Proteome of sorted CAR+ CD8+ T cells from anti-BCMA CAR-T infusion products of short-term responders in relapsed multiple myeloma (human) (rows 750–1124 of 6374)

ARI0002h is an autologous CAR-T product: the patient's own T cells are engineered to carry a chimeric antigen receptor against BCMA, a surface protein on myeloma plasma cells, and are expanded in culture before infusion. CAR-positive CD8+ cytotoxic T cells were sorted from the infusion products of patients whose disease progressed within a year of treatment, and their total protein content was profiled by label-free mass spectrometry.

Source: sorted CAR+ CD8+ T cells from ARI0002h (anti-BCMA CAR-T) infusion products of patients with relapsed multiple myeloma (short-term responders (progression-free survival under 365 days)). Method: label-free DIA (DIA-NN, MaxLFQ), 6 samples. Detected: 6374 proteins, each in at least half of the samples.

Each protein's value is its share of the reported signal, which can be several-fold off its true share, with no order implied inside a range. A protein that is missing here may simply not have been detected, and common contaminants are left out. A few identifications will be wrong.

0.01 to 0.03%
- ABCF1
- ACADM
- ACIN1
- ACOT7
- ACP1
- ACTBL2
- ACTL6A
- ADAR
- ADD1
- ADH5
- ADSL
- ADSS2
- AGK
- AIFM1
- AK3
- AKAP17A
- AKR1A1
- AKR1B1
- ALDH18A1
- ANP32E
- AP1M1
- AP2A1
- AP2M1
- AP3B1
- ARCN1
- ARHGAP1
- ARHGAP25
- ARHGAP45
- ARHGEF6
- ATAD3A
- ATP2B4
- ATP5MK
- ATP6V1A
- ATP6V1B2
- ATP6V1E1
- BAZ1B
- BIN2
- BLMH
- BST2
- BZW1
- C19orf53
- CAB39
- CAPN2
- CAPZA2
- CARS1
- CAT
- CBX3
- CBX5
- CCAR1
- CCDC51
- CD2
- CD48
- CDC5L
- CDK2
- CDV3
- CHCHD2
- CHD4
- CISD2
- CLTA
- COMMD10
- COMT
- COPZ1
- CORO7
- COX20
- COX6B1
- COX7A2
- CPNE1
- CPPED1
- CPSF6
- CPT1A
- CTPS1
- CTSW
- CWC15
- CYB5B
- CYB5R3
- CYC1
- CYCS
- CYFIP2
- DBNL
- DCTN2
- DDRGK1
- DDX23
- DDX39B
- DDX46
- DHRS7
- DIAPH1
- DKC1
- DLAT
- DLD
- DNAJA1
- DNAJA2
- DNAJB11
- DNMBP
- DOCK10
- DOCK8
- DPP3
- DPYSL2
- DR1
- DRAP1
- DSTN
- DYNLL1
- EBNA1BP2
- EHD1
- EHD4
- EIF3D
- EIF3F
- EIF3G
- EIF3K
- EIF3L
- EIF4B
- EIF5
- EIF5B
- ELMO1
- ELOB
- EMG1
- ERAP2
- ERG28
- ETFA
- EVL
- EXOSC3
- FAH
- FARSA
- FH
- FKBP11
- FKBP3
- FKBP5
- FLII
- FLOT1
- FLOT2
- FTL
- FXR1
- GADD45GIP1
- GALM
- GBP1
- GCN1
- GDI1
- GEMIN4
- GFM1
- GFUS
- GIMAP1
- GLO1
- GNG5
- GOT1
- GSR
- GTF2I
- GYG1
- HADH
- HAT1
- HCFC1
- HEXB
- HIBCH
- HIGD1A
- HINT2
- HLA-DQA2
- HMGA1
- HMGB3
- HMOX2
- HNRNPH3
- HNRNPUL1
- HSD17B12
- HSD17B4
- HTATSF1
- IARS1
- ICAM3
- IDI1
- IKZF1
- IL16
- IPO5
- KCNAB2
- KDSR
- KIF2A
- KIF5B
- KPNA3
- KPNA4
- LAMTOR1
- LGALS3
- LONP1
- LRRC47
- LSS
- LTA4H
- LUC7L2
- M6PR
- MACF1
- MAD2L1
- MAP2K2
- MAP4
- MAPK3
- MARS1
- MAT2B
- MBNL1
- MLEC
- MOB1B/MOB1A
- MPST
- MTHFD1L
- MX1
- NAGK
- NAPA
- NARS1
- NAT10
- NCALD
- NCAPD2
- NCAPG
- NDUFA10
- NDUFA13
- NDUFB10
- NDUFS1
- NFATC2
- NOC4L
- NOLC1
- NRAS
- NSDHL
- NUDT21
- NUMA1
- NUP153
- NUP205
- NUP50
- OCIAD1
- OLA1
- OSBPL3
- OSBPL8
- OSTC
- OTUB1
- PAFAH1B1
- PAK2
- PCMT1
- PDCD10
- PDCD6IP
- PDHB
- PGAM5
- PGLS
- PGRMC1
- PGRMC2
- PHF5A
- PIP4K2A
- PLAA
- PML
- POLR2E
- PPA2
- PPP1R18
- PPT1
- PRKACA
- PRKAR1A
- PRPF3
- PRPF31
- PRPF38A
- PRPF6
- PRPS1
- PSAT1
- PSMA6
- PSMB10
- PSMB8
- PSMC1
- PSMC2
- PSMC3
- PSMD1
- PSMD14
- PSMD2
- PSPC1
- PTPN1
- PUF60
- QARS1
- RAB14
- RAB18
- RAB21
- RAB2A
- RAB33B
- RAB35
- RAC1
- RAD21
- RANGAP1
- RARS1
- RBM8A
- RCC1
- RCC2
- RDH11
- RFC2
- RFC4
- RNF40
- RNPS1
- RPA1
- RPL38
- RPRD2
- RPS21
- RPS24
- RSL1D1
- SAFB
- SART3
- SATB1
- SCAMP2
- SCAMP3
- SCD
- SEC24C
- SEC61B
- SEPTIN1
- SEPTIN2
- SERPINB1
- SF1
- SF3A1
- SF3B6
- SH2D2A
- SKP1
- SLC1A5
- SLC25A12
- SLC25A20
- SLC27A2
- SLC7A5
- SLIRP
- SMARCA2
- SMC1A
- SMC3
- SMC4
- SNRPB2
- SNRPE
- SNU13
- SOD1
- SON
- SP100
- SRM
- SRPRB
- SRRT
- SRSF11
- SRSF9
- SSR3
- STAT5A
- STK10
- STOM
- SUCLA2
- SUCLG1
- SURF4
- TARDBP
- TBCA
- TCERG1
- TES
- THEMIS
- TIAL1
- TMEM167A
- TMEM33
- TMEM43
- TMOD3
- TMX4
- TNPO1
- TOP2B
- TPP2
- TPR
- TRAC
- TSC22D4
- TWF2
- TXNDC12
- TXNDC5
- TYMS
- UBE2K
- UBE2L3
- UBE2M
- UBE3A
- UBL5
- UBLCP1
- UFC1
- UFD1
- UFL1
- UGGT1
- UPF1
- UQCRC2
- UQCRFS1
- USP39
- VAMP5
- VAMP8
- VARS1
- VAV1
- VPS26A
- VPS35
- VTA1
- YME1L1
- ZMPSTE24
- ZNF207
- ZYX